# Trypanosoma cruzi C4B63_97g25 – EF-hand domain-containing protein [A0A2V2UT39]

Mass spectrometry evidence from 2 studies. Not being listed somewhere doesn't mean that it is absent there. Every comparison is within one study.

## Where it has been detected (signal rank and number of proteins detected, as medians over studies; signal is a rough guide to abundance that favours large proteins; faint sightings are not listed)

cultured cells (Trypanosoma cruzi with Rattus norvegicus); rank 1100 of 3100 (1 study)
trypomastigotes; rank 1100 of 2300 (1 study)
cultured cells; rank 1800 of 3200 (1 study)

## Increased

Trypanosoma cruzi Sylvio X10 metacyclic trypomastigotes purified from culture vs Trypanosoma cruzi Sylvio X10 epimastigotes from axenic culture; metacyclic trypomastigotes vs epimastigotes: 2.9× (n=4)
Trypanosoma cruzi Sylvio X10 amastigotes purified from infected H9-C2 cardiomyocyte cultures vs Trypanosoma cruzi Sylvio X10 epimastigotes from axenic culture; amastigotes vs epimastigotes: 1.9× (n=4)
Trypanosoma cruzi Sylvio X10 cell culture-derived trypomastigotes from infected H9-C2 cardiomyocyte cultures vs Trypanosoma cruzi Sylvio X10 epimastigotes from axenic culture; cell-derived trypomastigotes vs epimastigotes: 1.9× (n=4)